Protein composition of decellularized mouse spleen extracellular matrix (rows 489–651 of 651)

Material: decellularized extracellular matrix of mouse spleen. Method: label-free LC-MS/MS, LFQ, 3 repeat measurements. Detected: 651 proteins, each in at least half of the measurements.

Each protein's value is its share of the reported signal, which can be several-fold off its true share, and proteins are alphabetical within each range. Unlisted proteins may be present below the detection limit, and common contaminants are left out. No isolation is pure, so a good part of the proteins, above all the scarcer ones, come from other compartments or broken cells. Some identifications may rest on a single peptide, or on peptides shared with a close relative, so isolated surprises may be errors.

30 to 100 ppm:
gene_name,name,known_location
Aldoa,Fructose-bisphosphate aldolase A,cytoplasm and myofibril
Anxa5,Annexin A5,
Arvcf,Splicing regulator ARVCF,cell junction and adherens junction
Atp5pb,"ATP synthase peripheral stalk subunit b, mitochondrial",mitochondrion
Atp6v1a,V-type proton ATPase catalytic subunit A,cytoplasm and cytosol
Ccn5,CCN family member 5,secreted
Cct7,T-complex protein 1 subunit eta,cytoplasm
Chd4/Chd5,Chromodomain-helicase-DNA-binding protein 4,nucleus and cytoplasm
Chmp2a,Charged multivesicular body protein 2a,late endosome membrane and cytoplasm
Col5a3,Collagen type V alpha 3 chain,
Cox4i1,"Cytochrome c oxidase subunit 4 isoform 1, mitochondrial",mitochondrion
Cs,"Citrate synthase, mitochondrial",mitochondrion
Csnk2a1,Casein kinase II subunit alpha,nucleus
Ddx21,Nucleolar RNA helicase 2,nucleus and nucleolus
Dnajb6,DnaJ homolog subfamily B member 6,cytoplasm and perinuclear region
Eef1g,Elongation factor 1-gamma,
Elane,Neutrophil elastase,
Esyt2,Extended synaptotagmin-2,cell membrane and endoplasmic reticulum
Gpx1,Glutathione peroxidase 1,cytoplasm and mitochondrion
Hcfc1,Host cell factor 1,nucleus and cytoplasm
Hdlbp,Vigilin,cytoplasm and nucleus
Hmox2,Heme oxygenase 2,microsome membrane and endoplasmic reticulum
Hnrnpab,Heterogeneous nuclear ribonucleoprotein A/B,nucleus and cytoplasm
Hnrnph2,Heterogeneous nuclear ribonucleoprotein H2,nucleus and nucleoplasm
Hyou1,Hypoxia up-regulated protein 1,endoplasmic reticulum
Ikbip,Inhibitor of nuclear factor kappa-B kinase-interacting protein,endoplasmic reticulum
Il16,Pro-interleukin-16,secreted and cytoplasm
Itch,E3 ubiquitin-protein ligase Itchy,cell membrane and cytoplasm
Itgb4,Integrin beta-4,cell membrane and cell junction
Kctd12,BTB/POZ domain-containing protein KCTD12,presynaptic cell membrane and postsynaptic cell membrane
Lgals3,Galectin-3,cytoplasm and nucleus
Lgals3bp,Galectin-3-binding protein,secreted and extracellular space
Lman1,Protein ERGIC-53,endoplasmic reticulum and Golgi
Map4,Microtubule-associated protein 4,cytoplasm and cytoskeleton
Matn2,Matrilin-2,secreted
Mtx2,Metaxin-2,mitochondrion
Myadm,Myeloid-associated differentiation marker,membrane
Myo1g,Unconventional myosin-Ig,cell membrane and cell projection
Ndufa12,NADH dehydrogenase [ubiquinone] 1 alpha subcomplex subunit 12,mitochondrion
Ndufa13,NADH dehydrogenase [ubiquinone] 1 alpha subcomplex subunit 13,mitochondrion and nucleus
Ndufa6,NADH dehydrogenase [ubiquinone] 1 alpha subcomplex subunit 6,mitochondrion
Ndufa8,NADH dehydrogenase [ubiquinone] 1 alpha subcomplex subunit 8,mitochondrion
Ndufb5,"NADH dehydrogenase [ubiquinone] 1 beta subcomplex subunit 5, mitochondrial",mitochondrion
Nsf,Vesicle-fusing ATPase,cytoplasm
Opa1,"Dynamin-like GTPase OPA1, mitochondrial",mitochondrion
Pakap,PALM2-AKAP2 fusion protein,apical cell membrane
Pdgfrb,Platelet-derived growth factor receptor beta,cell membrane and cytoplasmic vesicle
Pdia6,Protein disulfide-isomerase A6,endoplasmic reticulum and cell membrane
Pdlim5,PDZ and LIM domain protein 5,postsynaptic density and presynapse
Pfn1,Profilin-1,cytoplasm and cytoskeleton
Plvap,Plasmalemma vesicle-associated protein,cell membrane and membrane
Ppp1cc/Ppp1ca,Serine/threonine-protein phosphatase PP1-gamma catalytic subunit,cytoplasm and nucleus
Ptges3,Prostaglandin E synthase 3,cytoplasm
Ptpn6,Tyrosine-protein phosphatase non-receptor type 6,cytoplasm and nucleus
Pura,Transcriptional activator protein Pur-alpha,nucleus
Rab7a,Ras-related protein Rab-7a,cytoplasmic vesicle and phagosome membrane
Raly,RNA-binding protein Raly,nucleus
Rbbp4/Rbbp7,Histone-binding protein RBBP4,nucleus and chromosome
Rpl13,Large ribosomal subunit protein eL13,cytoplasm
Rpl14,Large ribosomal subunit protein eL14,cytoplasm
Rpl17,Large ribosomal subunit protein uL22,cytoplasm
Rpl37a,Large ribosomal subunit protein eL43,cytoplasm
Rpl4,Large ribosomal subunit protein uL4,cytoplasm
Rps27l/Rps27,Small ribosomal subunit protein eS27-like,
Rps29,Small ribosomal subunit protein uS14,cytoplasm and cytosol
Rps5,Small ribosomal subunit protein uS7,cytoplasm and nucleus
Ruvbl2,RuvB-like 2,nucleus and nucleoplasm
Sec11a,Signal peptidase complex catalytic subunit SEC11A,endoplasmic reticulum
Sgcd,Delta-sarcoglycan,cell membrane and sarcolemma
Smarca5,SWI/SNF-related matrix-associated actin-dependent regulator of chromatin subfamily A member 5,nucleus and chromosome
Smarce1,SWI/SNF-related matrix-associated actin-dependent regulator of chromatin subfamily E member 1,nucleus
Snd1,Staphylococcal nuclease domain-containing protein 1,cytoplasm and nucleus
Snrnp70,U1 small nuclear ribonucleoprotein 70 kDa,nucleus and nucleoplasm
Snrpd1,Small nuclear ribonucleoprotein Sm D1,cytoplasm and cytosol
Snx18,Sorting nexin-18,endomembrane system and endosome membrane
Spcs3,Signal peptidase complex subunit 3,endoplasmic reticulum
Sptb,"Spectrin beta chain, erythrocytic",cytoplasm and cytoskeleton
Ssb,Lupus La protein homolog,nucleus
Stat1,Signal transducer and activator of transcription 1,cytoplasm and nucleus
Suclg2,"Succinate--CoA ligase [GDP-forming] subunit beta, mitochondrial",mitochondrion
Synj2bp,Synaptojanin-2-binding protein,mitochondrion and cytoplasm
Tap2,Antigen peptide transporter 2,endoplasmic reticulum
Tardbp,TAR DNA-binding protein 43,nucleus and cytoplasm
Tomm40,Mitochondrial import receptor subunit TOM40 homolog,mitochondrion
Top2a,DNA topoisomerase 2-alpha,cytoplasm and nucleus
Tpp1,Tripeptidyl-peptidase 1,lysosome and melanosome
Trim28,Transcription intermediary factor 1-beta,nucleus
U2af1,Splicing factor U2AF 35 kDa subunit,nucleus
Uqcrc1,"Cytochrome b-c1 complex subunit 1, mitochondrial",mitochondrion
Yy1,Transcriptional repressor protein YY1,nucleus and cytoplasm
Zyx,Zyxin,cytoplasm and cytoskeleton

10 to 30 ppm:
gene_name,description,known_location
Acot13,Acyl-coenzyme A thioesterase 13,cytoplasm and cytosol
Aifm1,"Apoptosis-inducing factor 1, mitochondrial",mitochondrion and cytoplasm
Anp32b,Acidic leucine-rich nuclear phosphoprotein 32 family member B,nucleus
Cbx5,Chromobox protein homolog 5,nucleus and chromosome
Ccdc47,PAT complex subunit CCDC47,endoplasmic reticulum and rough endoplasmic reticulum membrane
Coro1c,Coronin-1C,cell membrane and cell projection
Cox6b1,Cytochrome c oxidase subunit 6B1,mitochondrion
Cttn,Src substrate cortactin,cytoplasm and cytoskeleton
Dhrs1,Dehydrogenase/reductase SDR family member 1,endoplasmic reticulum
Dpy30,Protein dpy-30 homolog,nucleus and Golgi
Dpysl3,Dihydropyrimidinase-related protein 3,cytoplasm and cell projection
Eef1b,Elongation factor 1-beta,
Eif5a,Eukaryotic translation initiation factor 5A-1,cytoplasm and nucleus
Etfb,Electron transfer flavoprotein subunit beta,mitochondrion
Fhl1,Four and a half LIM domains protein 1,cytoplasm and nucleus
Gdpd2,Glycerophosphoinositol inositolphosphodiesterase GDPD2,cell membrane and cytoplasm
Gng12,Guanine nucleotide-binding protein G(I)/G(S)/G(O) subunit gamma-12,cell membrane
H1-4,Histone H1.4,nucleus and chromosome
H2-Eb1,"H-2 class II histocompatibility antigen, E-Q beta chain",membrane
Hmgcs2/Hmgcs1,"Hydroxymethylglutaryl-CoA synthase, mitochondrial",mitochondrion
Idh3b,Isocitrate dehydrogenase,
Idh3g,"Isocitrate dehydrogenase [NAD] subunit gamma 1, mitochondrial",mitochondrion
Itgax,Integrin alpha-X,membrane
Itgb1,Integrin beta-1,cell membrane and cell projection
Kirrel1,Kin of IRRE-like protein 1,cell membrane
Lasp1,LIM and SH3 domain protein 1,cytoplasm and cell cortex
Lgals1,Galectin-1,secreted and extracellular space
Ltbp2,Latent-transforming growth factor beta-binding protein 2,secreted and extracellular space
Lyn,Tyrosine-protein kinase Lyn,cell membrane and nucleus
Macroh2a2,Core histone macro-H2A.2,nucleus and chromosome
Mad1l1,Mitotic spindle assembly checkpoint protein MAD1,nucleus and chromosome
Mlec,Malectin,endoplasmic reticulum
Myef2,Myelin expression factor 2,nucleus
Ndufs2,"NADH dehydrogenase [ubiquinone] iron-sulfur protein 2, mitochondrial",mitochondrion
Nefl,Neurofilament light polypeptide,cell projection and axon
Nup155,Nuclear pore complex protein Nup155,nucleus and nuclear pore complex
Ogdh,2-oxoglutarate dehydrogenase complex component E1,mitochondrion and nucleus
Plekho2,Pleckstrin homology domain-containing family O member 2,
Ppia,Peptidyl-prolyl cis-trans isomerase A,cytoplasm and secreted
Ppib,Peptidyl-prolyl cis-trans isomerase B,endoplasmic reticulum and melanosome
Ppp1r12a,Protein phosphatase 1 regulatory subunit 12A,cytoplasm and cytoskeleton
Psmc5,26S proteasome regulatory subunit 8,cytoplasm and nucleus
Pyhin1,Pyrin and HIN domain-containing protein 1,nucleus
Rab2a/Rab2b,Ras-related protein Rab-2A,endoplasmic reticulum and melanosome
Rpl18a,Large ribosomal subunit protein eL20,cytoplasm
Rpl26,Large ribosomal subunit protein uL24,cytoplasm
Rpl35a,Large ribosomal subunit protein eL33,cytoplasm
Rps13,Small ribosomal subunit protein uS15,cytoplasm and nucleus
Rps28,Small ribosomal subunit protein eS28,cytoplasm and cytosol
Rps9,Small ribosomal subunit protein uS4,cytoplasm and nucleus
Safb,Scaffold attachment factor B1,nucleus
Septin11,Septin-11,cytoplasm and cytoskeleton
Septin4,Septin-4,cytoplasm and cell projection
Shmt2,"Serine hydroxymethyltransferase, mitochondrial",mitochondrion and cytoplasm
Skap2,Src kinase-associated phosphoprotein 2,cytoplasm
Skt,Sickle tail protein,cytoplasm and cytoskeleton
Snx2,Sorting nexin-2,early endosome membrane and cell projection
Snx3,Sorting nexin-3,early endosome and cytoplasmic vesicle
Srsf6,Serine/arginine-rich splicing factor 6,nucleus
Tjp1,Tight junction protein 1,cell membrane and cell junction
Tmx3,Protein disulfide-isomerase TMX3,endoplasmic reticulum
Tubb6,Tubulin beta-6 chain,cytoplasm and cytoskeleton
Ywhah,14-3-3 protein eta,cytoplasm

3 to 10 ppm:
gene_name,description,known_location
Adamtsl4,ADAMTS-like protein 4,secreted and extracellular space
Atad3a,ATPase family AAA domain-containing protein 3A,mitochondrion
Dhx9,ATP-dependent RNA helicase A,nucleus and nucleoplasm
H1-5,Histone H1.5,nucleus and chromosome
Kif5c/Kif5b/Kif5a,Kinesin heavy chain isoform 5C,cytoplasm and cytoskeleton
Nop10,H/ACA ribonucleoprotein complex subunit 3,nucleus and nucleolus
Rpl10a,Large ribosomal subunit protein uL1,cytoplasm
Smchd1,Structural maintenance of chromosomes flexible hinge domain-containing protein 1,chromosome
Susd2,Sushi domain-containing protein 2,cell membrane